Mus musculus Zfp532 – Zinc finger protein 532 [S4R2I9]

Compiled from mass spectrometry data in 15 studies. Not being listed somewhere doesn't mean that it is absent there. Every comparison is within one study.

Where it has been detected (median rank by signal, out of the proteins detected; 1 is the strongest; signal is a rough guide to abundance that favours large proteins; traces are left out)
- posterior presomitic mesoderm; #2500 of 7400 (1 study)
- anterior presomitic mesoderm; #2600 of 7500 (1 study)
- somites; #3100 of 7500 (1 study)
- embryonic stem cells; #3000 of 4900 (3 studies, 2100 to 3200)
- hippocampus; #4300 of 8400 (1 study)
- pluripotent stem cells; #4100 of 7000 (1 study)

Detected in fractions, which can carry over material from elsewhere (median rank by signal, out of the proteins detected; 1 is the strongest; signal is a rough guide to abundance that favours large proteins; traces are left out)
- forebrain excitatory neurons, nucleus; #290 of 2100 (1 study)
- embryonic stem cells, chromatin; #640 of 4200 (3 studies, 620 to 1700)
- pluripotent stem cells, chromatin; #1600 of 5600 (1 study)

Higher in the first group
- epiblast-like cells (48 h differentiation) vs naive embryonic stem cells, both wild type, in epiblast-like cells differentiated for 48 h from mouse J1 embryonic stem cells vs naive mouse J1 embryonic stem cells cultured in 2i/LIF: 1.8-fold (n=3)

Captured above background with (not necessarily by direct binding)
- BirA*-LSD1 pull-down vs BirA*-NLS, before retinoic acid, in streptavidin pull-downs from mouse embryonic stem cells stably expressing BirA* fusion proteins: 6.1-fold (n=4)
- BirA*-LSD1 pull-down vs BirA*-NLS, retinoic acid for 24 h, in streptavidin pull-downs from mouse embryonic stem cells stably expressing BirA* fusion proteins: 5.2-fold (n=4)
- BirA*-LSD1 pull-down vs BirA*-NLS, retinoic acid for 66 h, in streptavidin pull-downs from mouse embryonic stem cells stably expressing BirA* fusion proteins: 6.1-fold (n=4)
- MBD3-3xFLAG pull-down vs untagged control pull-down, in anti-FLAG pull-downs from nuclear extract of mouse epiblast stem cells: quantified only in MBD3-FLAG (n=3)

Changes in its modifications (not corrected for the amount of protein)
- S1119 phosphorylation (S4R2I9): 450 mOsm/l medium vs 350 mOsm/l control, both at 37 °C, in quiescent primary lung fibroblasts from mice, grown to confluence in culture: 1.5-fold lower (n=2)
- S1254 phosphorylation (S4R2I9): pilocarpine-induced status epilepticus vs mock treatment, both 4 h after, diazepam given to both, in hippocampus of adult male C57BL/6N mice: 1.4-fold higher (n=4)
- S297 phosphorylation (S4R2I9): pilocarpine-induced status epilepticus vs mock treatment, both 4 h after, diazepam given to both, in hippocampus of adult male C57BL/6N mice: 1.6-fold lower (n=4)
- S306 phosphorylation (S4R2I9): 72 h of epiblast-like cell induction vs untreated, in mouse embryonic stem cells (E14TG2a) differentiated towards epiblast-like cells: 2.2-fold higher (n=4)
- S313 phosphorylation (S4R2I9): 24 h of epiblast-like cell induction vs untreated, in mouse embryonic stem cells (E14TG2a) differentiated towards epiblast-like cells: 2.7-fold higher (n=4)
- S313 phosphorylation (S4R2I9): 72 h of epiblast-like cell induction vs untreated, in mouse embryonic stem cells (E14TG2a) differentiated towards epiblast-like cells: 2.8-fold higher (n=4)
- S346 phosphorylation (S4R2I9): 24 h of epiblast-like cell induction vs untreated, in mouse embryonic stem cells (E14TG2a) differentiated towards epiblast-like cells: 4.4-fold higher (n=4)
- S346 phosphorylation (S4R2I9): 72 h of epiblast-like cell induction vs untreated, in mouse embryonic stem cells (E14TG2a) differentiated towards epiblast-like cells: 2.5-fold higher (n=4)
- S349 phosphorylation (S4R2I9): 24 h of epiblast-like cell induction vs untreated, in mouse embryonic stem cells (E14TG2a) differentiated towards epiblast-like cells: 2.8-fold higher (n=4)